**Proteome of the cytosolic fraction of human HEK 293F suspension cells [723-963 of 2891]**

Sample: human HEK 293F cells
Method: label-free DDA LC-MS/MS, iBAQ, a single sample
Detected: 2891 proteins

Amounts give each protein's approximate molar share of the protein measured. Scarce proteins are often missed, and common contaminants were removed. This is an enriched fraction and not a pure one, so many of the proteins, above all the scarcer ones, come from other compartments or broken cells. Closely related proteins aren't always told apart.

| gene | accession | abundance (ppm) | annotated in |
| --- | --- | --- | --- |
| CD99L2 | Q8TCZ2 | 150 | cell membrane and cell junction |
| FXR1 | P51114 | 150 | cytoplasm and cytoplasmic ribonucleoprotein granule |
| HMGB3 | O15347 | 150 | nucleus and chromosome |
| FAF1 | Q9UNN5 | 150 | nucleus |
| SNRNP200 | O75643 | 150 | nucleus |
| CD2BP2 | O95400 | 150 | cytoplasm and nucleus |
| ALYREF | Q86V81 | 150 | nucleus and cytoplasm |
| NFYA | P23511 | 150 | nucleus |
| BCCIP | Q9P287 | 150 | nucleus and cytoplasm |
| RBBP4 | Q09028 | 150 | nucleus and chromosome |
| GANAB | Q14697 | 150 | endoplasmic reticulum and Golgi |
| DDX6 | P26196 | 150 | cytoplasm and p-body |
| TRMT112 | Q9UI30 | 150 | nucleus and nucleoplasm |
| PAIP1 | Q9H074 | 150 | cytoplasm |
| TUBA1A/TUBA3D/TUBA3C/… | Q71U36 | 150 | cytoplasm and cytoskeleton |
| PDIA3 | P30101 | 150 | endoplasmic reticulum and melanosome |
| MOB1B/MOB1A | Q7L9L4 | 150 | cytoplasm and nucleus |
| PNPO | Q9NVS9 | 150 |  |
| DBN1 | Q16643 | 150 | cytoplasm and cell projection |
| RNH1 | P13489 | 150 | cytoplasm and nucleus |
| ABCF1 | Q8NE71 | 150 | cytoplasm and nucleus |
| SH3GL1 | Q99961 | 150 | cytoplasm and early endosome membrane |
| SEPTIN11 | Q9NVA2 | 150 | cytoplasm and cytoskeleton |
| TTC1 | Q99614 | 150 |  |
| DPYSL3 | Q14195 | 150 | cytoplasm and cell projection |
| COPA | P53621 | 150 | cytoplasm and Golgi |
| SFI1 | A8K8P3 | 150 | cytoplasm and cytoskeleton |
| RANBP3 | Q9H6Z4 | 150 | cytoplasm and nucleus |
| TMEM63A | O94886 | 150 | lysosome and early endosome membrane |
| CDK5 | Q00535 | 150 | cytoplasm and nucleus |
| DIAPH1 | O60610 | 140 | cell membrane and cell projection |
| HDLBP | Q00341 | 140 | cytoplasm and nucleus |
| RPA3 | P35244 | 140 | nucleus |
| SBDS | Q9Y3A5 | 140 | cytoplasm and nucleus |
| TBCE | Q15813 | 140 | cytoplasm and cytoskeleton |
| RAB14 | P61106 | 140 | recycling endosome and early endosome membrane |
| POLR2E | P19388 | 140 | nucleus and nucleolus |
| UGDH | O60701 | 140 |  |
| PEF1 | Q9UBV8 | 140 | cytoplasm and endoplasmic reticulum |
| PPME1 | Q9Y570 | 140 |  |
| SF3A3 | Q12874 | 140 | nucleus |
| FTH1 | P02794 | 140 | cytoplasm and lysosome |
| NT5DC1 | Q5TFE4 | 140 |  |
| EEF1E1 | O43324 | 140 | cytoplasm and cytosol |
| IFT27 | Q9BW83 | 140 | cell projection and cilium |
| DCXR | Q7Z4W1 | 140 | membrane |
| SELENOH | Q8IZQ5 | 140 |  |
| NAA50 | Q9GZZ1 | 140 | cytoplasm and nucleus |
| PSMG2 | Q969U7 | 140 | nucleus |
| CEPT1 | Q9Y6K0 | 140 | endoplasmic reticulum and nucleus |
| CDC123 | O75794 | 140 | cytoplasm |
| CFDP1 | Q9UEE9 | 140 | chromosome and centromere |
| TOMM34 | Q15785 | 140 | cytoplasm and mitochondrion |
| PIN1 | Q13526 | 140 | nucleus and cytoplasm |
| GSS | P48637 | 140 |  |
| TSR2 | Q969E8 | 140 |  |
| GCLM | P48507 | 140 |  |
| XPOT | O43592 | 130 | nucleus and cytoplasm |
| TYMS | P04818 | 130 | nucleus and cytoplasm |
| PSMD9 | O00233 | 130 |  |
| EIF2A | Q9BY44 | 130 |  |
| DUT | P33316 | 130 | nucleus and mitochondrion |
| PRKDC | P78527 | 130 | nucleus and nucleolus |
| UFD1 | Q92890 | 130 | nucleus and cytoplasm |
| DTD1 | Q8TEA8 | 130 | nucleus and cytoplasm |
| PUF60 | Q9UHX1 | 130 | nucleus |
| SRSF6 | Q13247 | 130 | nucleus |
| ELAVL1 | Q15717 | 130 | cytoplasm and nucleus |
| GPS1 | Q13098 | 130 | cytoplasm and nucleus |
| MTAP | Q13126 | 130 | cytoplasm and nucleus |
| DNPH1 | O43598 | 130 | cytoplasm and nucleus |
| ZRANB2 | O95218 | 130 | nucleus |
| UBXN1 | Q04323 | 130 | cytoplasm |
| DDX19B | Q9UMR2 | 130 | cytoplasm and nucleus |
| YAP1 | P46937 | 130 | cytoplasm and nucleus |
| U2AF1 | Q01081 | 130 | nucleus |
| CNDP2 | Q96KP4 | 130 | cytoplasm |
| MAP1LC3B/MAP1LC3B2/MAP1LC3A | Q9GZQ8 | 130 | cytoplasmic vesicle and autophagosome membrane |
| RAB10 | P61026 | 130 | cytoplasmic vesicle membrane and Golgi |
| API5 | Q9BZZ5 | 130 | nucleus and cytoplasm |
| DRG2 | P55039 | 130 | nucleus and cytoplasm |
| GRB2 | P62993 | 130 | nucleus and cytoplasm |
| MAP2K1 | Q02750 | 130 | cytoplasm and cytoskeleton |
| SORD | Q00796 | 130 | mitochondrion and cell projection |
| DTYMK | P23919 | 130 |  |
| AP1M1 | Q9BXS5 | 120 | Golgi and cytoplasmic vesicle |
| PFKM | P08237 | 120 | cytoplasm |
| ME1 | P48163 | 120 | cytoplasm |
| SND1 | Q7KZF4 | 120 | cytoplasm and nucleus |
| RPE/RPEL1 | Q96AT9 | 120 |  |
| PPP2R5D | Q14738 | 120 | cytoplasm and nucleus |
| PIR | O00625 | 120 | nucleus and cytoplasm |
| RWDD1 | Q9H446 | 120 |  |
| UGP2 | Q16851 | 120 | cytoplasm |
| BAG6 | P46379 | 120 | cytoplasm and cytosol |
| NSF | P46459 | 120 | cytoplasm |
| NAGK | Q9UJ70 | 120 |  |
| EDF1 | O60869 | 120 | cytoplasm and nucleus |
| G3BP2 | Q9UN86 | 120 | cytoplasm and stress granule |
| DCTN1 | Q14203 | 120 | cytoplasm and cytoskeleton |
| LSM6 | P62312 | 120 | cytoplasm and nucleus |
| SF3A1 | Q15459 | 120 | nucleus |
| IRS4 | O14654 | 120 | cell membrane |
| PDCD5 | O14737 | 120 |  |
| DNAJC9 | Q8WXX5 | 120 | nucleus and cytoplasm |
| ANXA1 | P04083 | 120 | nucleus and cytoplasm |
| H1-10 | Q92522 | 120 | nucleus and chromosome |
| SEPTIN2 | Q15019 | 120 | cytoplasm and cytoskeleton |
| CCDC6 | Q16204 | 120 | cytoplasm and cytoskeleton |
| PRKAR2A | P13861 | 120 | cytoplasm and cell membrane |
| PGLS | O95336 | 120 | cytoplasm |
| H2AC20/H2AC18 | Q16777 | 120 | nucleus and chromosome |
| TIGAR | Q9NQ88 | 120 | cytoplasm and nucleus |
| GRHPR | Q9UBQ7 | 120 |  |
| QDPR | P09417 | 110 |  |
| PCNP | Q8WW12 | 110 | nucleus |
| LCMT1 | Q9UIC8 | 110 |  |
| CALU | O43852 | 110 | endoplasmic reticulum and Golgi |
| CUL2 | Q13617 | 110 | nucleus |
| FEN1 | P39748 | 110 | nucleus and nucleolus |
| PREP | P48147 | 110 | cytoplasm |
| PPP1R11 | O60927 | 110 |  |
| SRPK1 | Q96SB4 | 110 | cytoplasm and nucleus |
| MATR3 | P43243 | 110 | nucleus |
| UPF1 | Q92900 | 110 | cytoplasm and p-body |
| HNRNPL | P14866 | 110 | nucleus and nucleoplasm |
| BET1 | O15155 | 110 | endoplasmic reticulum and Golgi |
| MRTO4 | Q9UKD2 | 110 | nucleus and nucleolus |
| BPNT1 | O95861 | 110 |  |
| RPL32 | P62910 | 110 | cytoplasm |
| LAMTOR5 | O43504 | 110 | lysosome and cytoplasm |
| TLN1 | Q9Y490 | 110 | cell projection and ruffle membrane |
| FAIM | Q9NVQ4 | 110 | cytoplasm |
| GIPC1 | O14908 | 110 | cytoplasm and membrane |
| LSM3 | P62310 | 110 | nucleus |
| DCAF7 | P61962 | 110 | cytoplasm and nucleus |
| SPAG9 | O60271 | 110 | cytoplasm and perinuclear region |
| AAMP | Q13685 | 110 | cell membrane and cytoplasm |
| ACBD3 | Q9H3P7 | 110 | Golgi and mitochondrion |
| RBM39 | Q14498 | 110 | nucleus |
| RFC4 | P35249 | 110 | nucleus |
| ZC3H15 | Q8WU90 | 110 | cytoplasm and nucleus |
| RCC2 | Q9P258 | 110 | nucleus and nucleolus |
| MSH6 | P52701 | 110 | nucleus and chromosome |
| ADD1 | P35611 | 110 | cytoplasm and cytoskeleton |
| PSMG1 | O95456 | 110 | cytoplasm and endoplasmic reticulum |
| EIF4G2 | P78344 | 110 |  |
| OSGEP | Q9NPF4 | 110 | cytoplasm and nucleus |
| GEMIN6 | Q8WXD5 | 100 | nucleus and nucleoplasm |
| COPG1 | Q9Y678 | 100 | cytoplasm and Golgi |
| RECQL | P46063 | 100 | nucleus |
| PPP1R2/PPP1R2B | P41236 | 100 |  |
| SERPINH1 | P50454 | 100 | endoplasmic reticulum |
| TTLL12 | Q14166 | 100 | cytoplasm and midbody |
| UTRN | P46939 | 100 | postsynaptic cell membrane and cytoplasm |
| PAPSS1 | O43252 | 100 |  |
| SNRPB2 | P08579 | 100 | nucleus |
| UBE2V2 | Q15819 | 100 |  |
| DIS3 | Q9Y2L1 | 100 | cytoplasm and nucleus |
| DPP3 | Q9NY33 | 100 | cytoplasm and cytosol |
| DNM1L | O00429 | 100 | cytoplasm and cytosol |
| UBE2H | P62256 | 100 |  |
| SEPTIN7 | Q16181 | 100 | cytoplasm and chromosome |
| CAST | P20810 | 100 |  |
| ANXA7 | P20073 | 100 |  |
| NAF1 | Q96HR8 | 100 | cytoplasm and nucleus |
| HEBP1 | Q9NRV9 | 100 | cytoplasm |
| MAPRE2 | Q15555 | 100 | cytoplasm and cytoskeleton |
| GSPT2 | Q8IYD1 | 100 | cytoplasm |
| NCAPH | Q15003 | 99 | nucleus and cytoplasm |
| CARM1 | Q86X55 | 99 | nucleus and cytoplasm |
| USP7 | Q93009 | 99 | nucleus and cytoplasm |
| AP3B1 | O00203 | 99 | cytoplasmic vesicle and clathrin-coated vesicle membrane |
| CAPN2 | P17655 | 99 | cytoplasm and cell membrane |
| MAP1B | P46821 | 98 | cytoplasm and cytoskeleton |
| THUMPD1 | Q9NXG2 | 98 |  |
| QPRT | Q15274 | 98 |  |
| EIF2B3 | Q9NR50 | 98 | cytoplasm and cytosol |
| MCMBP | Q9BTE3 | 98 | nucleus |
| SNX1 | Q13596 | 97 | endosome membrane and Golgi |
| PCBD1 | P61457 | 97 | cytoplasm and nucleus |
| DNAAF5 | Q86Y56 | 97 | cytoplasm and dynein axonemal particle |
| IDI1 | Q13907 | 97 | peroxisome |
| AAMDC | Q9H7C9 | 97 | cytoplasm |
| NRDC | O43847 | 96 | mitochondrion and cell projection |
| PDAP1 | Q13442 | 96 |  |
| AMOT | Q4VCS5 | 96 | cell junction and tight junction |
| ANXA11 | P50995 | 95 | cytoplasm and melanosome |
| STK26 | Q9P289 | 95 | cytoplasm and Golgi |
| UBE2A | P49459 | 95 | late endosome and lysosome |
| RNPS1 | Q15287 | 95 | nucleus and cytoplasm |
| HDAC2 | Q92769 | 95 | nucleus and cytoplasm |
| FTO | Q9C0B1 | 95 | nucleus and cytoplasm |
| RCN1 | Q15293 | 94 | endoplasmic reticulum |
| PRKAR1A | P10644 | 94 | cell membrane |
| IDE | P14735 | 94 | cytoplasm and cytosol |
| DPCD | Q9BVM2 | 94 |  |
| PDE6D | O43924 | 94 | cytoplasm and cytosol |
| HNRNPR | O43390 | 94 | nucleus and microsome |
| ENOPH1 | Q9UHY7 | 94 | cytoplasm and nucleus |
| AP1G1 | O43747 | 94 | Golgi and cytoplasmic vesicle |
| ACACA | Q13085 | 94 | cytoplasm and cytosol |
| PEPD | P12955 | 93 |  |
| TSN | Q15631 | 93 | cytoplasm and nucleus |
| CTPS2 | Q9NRF8 | 93 |  |
| DYNLT1 | P63172 | 93 | Golgi and cytoplasm |
| NIT2 | Q9NQR4 | 93 | cytoplasm |
| FAH | P16930 | 92 |  |
| HDGFL2 | Q7Z4V5 | 92 | nucleus and cytoplasm |
| TOR1AIP2 | Q8NFQ8 | 92 | endoplasmic reticulum and nucleus |
| CPNE1 | Q99829 | 92 | nucleus and cytoplasm |
| BAG2 | O95816 | 92 |  |
| HMBS | P08397 | 92 | cytoplasm and cytosol |
| YRDC | Q86U90 | 91 | cytoplasm and mitochondrion |
| UBA6 | A0AVT1 | 91 |  |
| PPP6C | O00743 | 91 | mitochondrion and cytoplasm |
| COPS3 | Q9UNS2 | 91 | cytoplasm and nucleus |
| PSMD10 | O75832 | 91 | cytoplasm and nucleus |
| GYS1 | P13807 | 91 |  |
| UBE2S | Q16763 | 91 |  |
| AP3D1 | O14617 | 90 | cytoplasm and Golgi |
| PURA | Q00577 | 90 | nucleus |
| GNB2/GNB4 | P62879 | 90 | cytoplasm and perinuclear region |
| MPST | P25325 | 90 | cytoplasm and mitochondrion |
| KPNA3 | O00505 | 89 | cytoplasm and nucleus |
| UROD | P06132 | 89 | cytoplasm and cytosol |
| UFC1 | Q9Y3C8 | 89 |  |
| SRP9 | P49458 | 89 | cytoplasm |
| AIP | O00170 | 88 | cytoplasm |
| TUBB4A | P04350 | 88 | cytoplasm and cytoskeleton |
| CDV3 | Q9UKY7 | 88 | cytoplasm |
| SURF4 | O15260 | 88 | endoplasmic reticulum and Golgi |
| RBMX | P38159 | 87 | nucleus |
| EPPK1 | P58107 | 87 | cytoplasm and cytoskeleton |
| PMM2 | O15305 | 87 | cytoplasm |
| ISYNA1 | Q9NPH2 | 87 | cytoplasm |
| DDI2 | Q5TDH0 | 87 | cytoplasm and cytosol |
| CKAP5 | Q14008 | 87 | cytoplasm and cytoskeleton |
| SMNDC1 | O75940 | 87 | nucleus and cajal body |
| BZW1 | Q7L1Q6 | 87 |  |
| TCEA1 | P23193 | 86 | nucleus |